Mus musculus H-2 class I histocompatibility antigen, Q10 alpha chain (H2-Q10)

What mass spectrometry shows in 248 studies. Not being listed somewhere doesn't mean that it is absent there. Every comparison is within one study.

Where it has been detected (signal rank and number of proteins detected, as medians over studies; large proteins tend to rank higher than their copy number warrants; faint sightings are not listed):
* blood plasma  no. 48 of 440 (19 studies, middle half 42 to 70)
* ascites  no. 91 of 1500 (2 studies, 63 to 120)
* afferent mesenteric lymph  no. 67 of 330 (1 study)
* efferent mesenteric lymph  no. 70 of 350 (1 study)
* bronchoalveolar lavage fluid  no. 130 of 1100 (3 studies, 96 to 420)
* synovial fluid  no. 180 of 2000 (1 study)
* blood serum  no. 81 of 350 (7 studies, 39 to 160)
* peritoneal fluid  no. 73 of 160 (1 study)
* blood plasma (Mus musculus with Candida albicans)  no. 130 of 450 (1 study)
* urine  no. 160 of 600 (6 studies, 93 to 360)
* feces (microbial community with Mus musculus)  no. 240 of 750 (1 study)
* gonadal adipose tissue  no. 750 of 6400 (1 study)
* cerebrospinal fluid  no. 440 of 1800 (5 studies, 330 to 700)
* bone marrow  no. 960 of 7600 (2 studies, 800 to 1100)
* right atrium  no. 850 of 5500 (1 study)
* subcutaneous white adipose tissue  no. 960 of 5900 (2 studies, 660 to 1300)
* saliva  no. 700 of 2700 (1 study)
* aorta  no. 810 of 3600 (3 studies, 740 to 1800)
* subcutaneous adipose tissue  no. 1100 of 6200 (2 studies, 730 to 1400)
* visceral adipose tissue  no. 1100 of 6300 (2 studies, 730 to 1500)
* left atrium  no. 1100 of 5500 (1 study)
* adipose tissue  no. 1200 of 6500 (1 study)
* lung tumor  no. 1100 of 4400 (1 study)
* femur  no. 1000 of 3700 (2 studies, 840 to 1200)
* pelvis  no. 1300 of 6100 (1 study)
* forearm bone  no. 1400 of 6400 (1 study)
* neuroblastoma tumor  no. 1600 of 8200 (2 studies)
* calvaria  no. 1200 of 4600 (1 study)
* colon (Mus musculus with Citrobacter rodentium)  no. 1300 of 4700 (1 study)
* epididymal white adipose tissue  no. 1300 of 4600 (4 studies, 510 to 2600)
* Renca cells  no. 610 of 920 (1 study)
* liver  no. 1500 of 4800 (75 studies, middle half 1200 to 2000)
* diaphragm  no. 1700 of 6100 (1 study)
* spleen  no. 2000 of 7800 (6 studies, 840 to 4200)
* gonadal white adipose tissue  no. 730 of 1000 (1 study)
* quadriceps muscle  no. 1600 of 4700 (2 studies, 1300 to 1800)
* liver endothelial cells  no. 1500 of 4100 (1 study)
* brown adipose tissue  no. 1600 of 4500 (6 studies, 940 to 2400)
* heart infarct border zone  no. 1300 of 2900 (1 study)
* gastrocnemius muscle  no. 1700 of 4700 (2 studies, 1600 to 1700)
* large intestine  no. 2100 of 7300 (1 study)
* heart  no. 1500 of 3700 (24 studies, middle half 940 to 1900)
* hepatocytes  no. 2100 of 7100 (2 studies, 1400 to 2800)
* small intestine  no. 2000 of 6000 (2 studies, 470 to 3500)
* jejunum  no. 2300 of 7600 (2 studies, 2100 to 2400)
* Th17 cells  no. 1500 of 3100 (1 study)
* tendon  no. 1600 of 3600 (1 study)
* soleus muscle  no. 1800 of 4200 (5 studies, 1100 to 2500)
* Th2 cells  no. 2400 of 7100 (1 study)
* lung  no. 2200 of 5800 (17 studies, middle half 1500 to 2600)
* forepaw  no. 1200 of 1800 (1 study)
* thoracic aorta  no. 2600 of 7900 (1 study)
* heart left ventricle  no. 2100 of 5000 (3 studies, 1100 to 2100)
* skin  no. 2200 of 5500 (2 studies, 1100 to 3300)
* right ventricle  no. 2200 of 5000 (2 studies, 1500 to 2800)
* pancreatic ductal adenocarcinoma xenograft (Homo sapiens with Mus musculus)  no. 1700 of 2800 (1 study)
* rectus femoris muscle  no. 1800 of 2700 (1 study)
* colon  no. 3200 of 8200 (2 studies, 1000 to 5400)
* hypothalamus  no. 2800 of 6200 (2 studies, 2300 to 3200)
* embryo  no. 2700 of 5700 (1 study)
* pancreas  no. 3100 of 7400 (2 studies, 2500 to 3700)
* intestine  no. 3300 of 7800 (2 studies, 1500 to 5000)
* submandibular gland  no. 2400 of 3900 (1 study)
* sublingual gland  no. 2400 of 3900 (1 study)
* stomach  no. 3500 of 7700 (3 studies, 2100 to 5200)
* gonadal white adipocytes  no. 3500 of 7600 (1 study)
* skeletal muscle  no. 2700 of 4600 (5 studies, 1700 to 4000)
* kidney  no. 3200 of 5800 (16 studies, middle half 2200 to 3800)
* left ventricle  no. 2900 of 4900 (4 studies, 1500 to 3000)
* ovary  no. 3600 of 6900 (2 studies, 3300 to 3900)
* brain  no. 3900 of 7900 (4 studies, 1000 to 6200)
* testis  no. 5200 of 9500 (2 studies, 4900 to 5500)
* dorsal root ganglion  no. 5100 of 8800 (2 studies, 4900 to 5200)
* liver sinusoidal endothelial cells  no. 4400 of 6500 (1 study)
* cerebral cortex  no. 4500 of 6800 (1 study)
* retina  no. 5000 of 7700 (1 study)
* glomeruli  no. 6000 of 9700 (1 study)
* mammary xenograft tumor (Homo sapiens with Mus musculus)  no. 5500 of 8100 (1 study)

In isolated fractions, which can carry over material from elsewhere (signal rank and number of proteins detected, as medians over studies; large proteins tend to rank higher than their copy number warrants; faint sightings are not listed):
* blood serum, HDL  no. 3 of 610 (1 study)
* blood serum, VLDL  no. 7 of 960 (1 study)
* blood serum, LDL  no. 14 of 400 (1 study)
* blood serum, glycoprotein enrichment  no. 18 of 600 (1 study)
* blood plasma, extracellular vesicles  no. 50 of 1200 (2 studies, 30 to 71)
* blood serum, depleted of abundant proteins  no. 44 of 740 (5 studies, 26 to 100)
* blood plasma, VLDL  no. 22 of 170 (1 study)
* blood plasma, depleted of abundant proteins  no. 34 of 120 (1 study)
* primary hepatocytes, culture medium  no. 200 of 2900 (1 study)
* cultured cancer cell lines, extracellular vesicles  no. 180 of 1400 (1 study)
* tail tendon, soluble fraction  no. 470 of 2600 (1 study)
* liver, cytoplasm  no. 860 of 6600 (1 study)
* liver, mitochondria  no. 750 of 2700 (1 study)
* heart, membranes  no. 1300 of 4900 (1 study)
* liver, nuclear extract  no. 1700 of 6500 (1 study)
* lung, nuclear extract  no. 2000 of 7400 (1 study)
* kidney, nuclear extract  no. 2000 of 7200 (1 study)

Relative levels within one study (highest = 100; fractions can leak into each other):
* right atrium 100, left atrium 76, left ventricle 45, right ventricle 43
* liver 100, kidney 55, brain 18
* liver 100, subcutaneous white adipose tissue 99, small intestine 82, gonadal adipose tissue 81, down to brain 17
* sciatic nerve 100, dorsal spinal cord 58, paw skin 52, dorsal root ganglion 32

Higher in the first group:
* biceps femoris muscle of young mice; voluntary wheel running vs sedentary, female mice at ZT4: 2.2x (n=3)
* blood plasma of male C57BL/6J mice; high-fat diet vs chow diet, both without exercise: 1.6x (n=11)
* VLDL isolated by ultracentrifugation from pooled blood plasma of fasted C57BL/6 mice; Apoa5 knockout vs wild type: 3.9x (n=4)
* bronchoalveolar lavage fluid of mice after intratracheal instillation; carbon black (162 µg, day 1) vs vehicle control: quantified only in carbon black day 1 (n=3)
* interscapular brown adipose tissue of mice; high-fat diet vs normal chow diet: 2x (n=4)
* decellularized extracellular matrix of colon from mice; DSS colitis day 38 vs healthy: 2.7x (n=5)
* decellularized extracellular matrix of colon from mice; DSS colitis day 80 vs healthy: 2.9x (n=5)
* isolated glomeruli from kidneys of mice; nephrin immunization vs PBS control: 2.4x (n=6)
* hippocampus of female mice; Tg-SwDI vs wild type, both placebo treated: 1.4x (n=4)
* inguinal white adipose tissue of adult male C57BL/6J mice; high-fat diet-induced obesity vs chow-fed control: 2x (n=5)
* mini-gut organoids grown from mouse Lgr5+ intestinal stem cells in Matrigel; differentiated enterocyte-like state (Wnt inhibition with IWP-2) vs crypt-like state (Wnt stimulation with CHIR99021): 2.3x (n=3)
* mini-gut organoids grown in Matrigel from mouse Lgr5+ intestinal stem cells; differentiated (Wnt inhibition, IWP-2) vs crypt-like (Wnt stimulation, CHIR99021): 2.3x (n=3)
* kidney of adult mice; unilateral ureteral obstruction vs sham operation: 2.4x (n=5)
* kidney of C57BL/6J mice; 4 weeks vs 1 week of age: 1.5x (n=10)
* mitochondria isolated from liver of adult C3H/HeJ mice; DEN-induced tumor vs saline-treated liver: 2.1x (n=8)
* mitochondria isolated from liver of adult C3H/HeJ mice; DEN-induced tumor vs nontumor tissue of DEN-treated mice: 3.6x (n=9)
* liver of C57BL/6J mice; 4 weeks vs 1 week of age: 1.9x (n=10)
* cytoplasmic fraction of livers from 3-month-old C57BL/6 mice; hepatocyte-specific Atg7 knockout vs control: 1.8x
* cytoplasmic fraction of livers from 3-month-old C57BL/6 mice; hepatocyte Atg7 knockout with p62 S351A vs control: 1.6x
* cytoplasmic fraction of livers from 3-month-old C57BL/6 mice; hepatocyte Atg7 knockout with p62 T352A vs control: 1.7x
* lung of adult C57BL/6J mice; bleomycin (21 days) vs PBS, in wild type: 1.3x (n=3)
* pancreas of mice; cerulein-induced acute pancreatitis vs sham: 3x (n=6)
* back skin of mice; old vs young: 4.3x (n=4)
* spleen of C57BL/6J mice; 4 weeks vs 1 week of age: 2.2x (n=10)
* tears of adult female mice; corneal abrasion (18 h) vs basal, in Pax6+/+ mice: 1.6x (n=5)
* tears of adult female mice; corneal abrasion (18 h) vs basal, in Pax6+/- mutant mice: 3x (n=5)

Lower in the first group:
* primary B cells from mouse lymph nodes; activated vs naive: quantified only in Naive (n=3)
* CD19+ B cells sorted from lymph nodes of adult C57BL/6 mice; LPS and IL-4 (24 h) vs naive: quantified only in naive (n=3)
* B cells purified from lymph nodes of adult C57BL/6 mice; anti-CD40 (40 h) vs naive: quantified only in naive (n=3)
* B cells purified from lymph nodes of adult C57BL/6 mice; anti-CD40 + IL-4 (40 h) vs naive: quantified only in naive (n=3)
* B cells purified from lymph nodes of adult C57BL/6 mice; anti-IgM (40 h) vs naive: quantified only in naive (n=3)
* B cells purified from lymph nodes of adult C57BL/6 mice; anti-IgM + anti-CD40 (40 h) vs naive: quantified only in naive (n=3); this study has 2 more such comparisons
* blood plasma of C57BL/6J wild-type mice; Candida albicans infection vs naive, in wild-type mice: 2.4x (n=6)
* blood plasma of TCRα-deficient mice; Candida albicans infection vs naive, in TCRα-deficient mice: 1.5x (n=6)
* blood plasma of 8-week-old C57BL/6J wild-type mice; yeast infection (72 h) vs naive, in wild-type mice: 2.4x (n=6)
* blood plasma of 8-week-old TCRα-knockout mice; yeast infection (72 h) vs naive, in TCRα-knockout mice: 1.5x (n=6)
* blood plasma of haptoglobin-knockout mice; 12 days after Trypanosoma brucei brucei infection vs before infection, in haptoglobin-knockout mice: 1.5x (n=3)
* serum of adult male DBA/2 mice; malaria-associated ARDS at 7 days post-infection vs uninfected control: 2.5x (n=4)
* serum of adult male DBA/2 mice; malaria-associated ARDS at 9 days post-infection vs uninfected control: 2.5x (n=4)
* DTT/ACN-treated serum of adult male DBA/2 mice; malaria-associated ARDS at 7 days post-infection vs uninfected control: 1.7x (n=4)
* DTT/ACN-treated serum of adult male DBA/2 mice; malaria-associated ARDS at 9 days post-infection vs uninfected control: 3.5x (n=4); this study has 2 more such comparisons
* blood serum of adult male C57BL/6JCrl mice; adenine-induced chronic kidney disease vs control diet, both vehicle-treated: 1.5x (n=5)
* epididymal visceral white adipose tissue of mice; 8 weeks high-fat diet vs 8 weeks regular chow: 8.3x (n=5)
* epididymal visceral white adipose tissue of mice; 4 weeks high-fat diet then 4 weeks chow vs 8 weeks regular chow: 3.4x (n=5)
* heart tissue of mice; heterozygous Chchd10 mutant knock-in vs wild type: 1.3x (n=4)
* liver of mice; liver-specific Lonp1 knockout vs wild type: 1.6x (n=3)
* liver of adult mice fed a high-fat, high-fructose, high-cholesterol (HFFC) diet; arachidonic acid-rich ARASCO oil diet vs standard HFFC diet, in Faah S268D knock-in mice: 1.5x (n=7)
* lung of adult C57BL/6J mice; Adh5 knockout vs wild type, both bleomycin-treated: 1.4x (n=3)
* skeletal muscle of C57BL/6N mice; CAG-TFAM overexpression vs control: 4.2x (n=4)

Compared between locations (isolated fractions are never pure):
* Mus musculus; isolated brain endothelial cells vs full brain tissue: 16x higher (n=4)
* Mus musculus; dorsal spinal cord vs dorsal root ganglia: 1.8x higher (n=6)
* Mus musculus; kidney vs brain: 2.9x higher (n=2)
* Mus musculus nuclear extract; kidney vs liver, ZT7: 1.8x lower (n=3)
* Mus musculus nuclear extract; kidney vs liver, ZT10: 3x lower (n=3)
* heart tissue of mice; left atrium vs left ventricle: 1.7x higher (n=3)
* Mus musculus; liver vs brain: 5.4x higher (n=2)
* heart tissue of mice; right atrium vs right ventricle: 2.3x higher (n=3)
* soleus muscle of mice, dissected into parts; tendon vs central muscle: 12x higher (n=4)
* soleus muscle of mice, dissected into parts; tendon vs muscle-tendon junction: 14x higher (n=4)